P08932 (T-kininogen 2) in Rattus norvegicus

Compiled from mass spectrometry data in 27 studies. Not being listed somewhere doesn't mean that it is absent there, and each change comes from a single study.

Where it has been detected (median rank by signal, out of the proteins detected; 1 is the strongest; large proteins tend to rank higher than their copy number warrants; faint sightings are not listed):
  skin | #48 of 780 (1 study)
  cochlea | #190 of 2000 (1 study)
  heart | #460 of 4200 (7 studies, 210 to 1200)
  periodontal ligament | #120 of 190 (1 study)
  right ventricle | #300 of 1000 (1 study)
  neurointermediate lobe of pituitary | #860 of 7000 (1 study)
  heart ventricle | #550 of 2100 (1 study)
  liver | #910 of 3200 (6 studies, 440 to 1100)
  prostate | #1200 of 3900 (1 study)
  spinal cord | #1500 of 4600 (2 studies, 270 to 2700)
  trigeminal ganglion | #1900 of 4800 (1 study)
  urine | #1200 of 1900 (1 study)
  lung | #1600 of 2700 (1 study)
  testis | #1700 of 2900 (1 study)
  primitive heart tube | #3200 of 7100 (1 study)
  heart primordium | #3900 of 7200 (1 study)

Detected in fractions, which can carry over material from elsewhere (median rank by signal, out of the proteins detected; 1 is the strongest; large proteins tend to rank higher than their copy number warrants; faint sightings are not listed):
  urine, extracellular vesicles | #41 of 410 (1 study)
  primary hepatocytes, culture medium | #71 of 720 (1 study)

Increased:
  left brain hemisphere of postnatal day 7 Wistar rat pups | hypoxia-ischemia with placebo vs sham surgery | 1.5-fold (n=12)
  right brain hemisphere of postnatal day 7 Wistar rat pups | hypoxia-ischemia with placebo vs sham surgery | 1.7-fold (n=12)

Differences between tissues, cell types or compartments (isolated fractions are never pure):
  Rattus norvegicus | skeletal muscle vs liver, both fresh frozen | 2.2-fold lower (n=4)
  Rattus norvegicus | skeletal muscle vs heart | 2.3-fold lower (n=8, technical repeats)
  Rattus norvegicus | testis vs liver, both fresh frozen | 3.1-fold lower (n=4)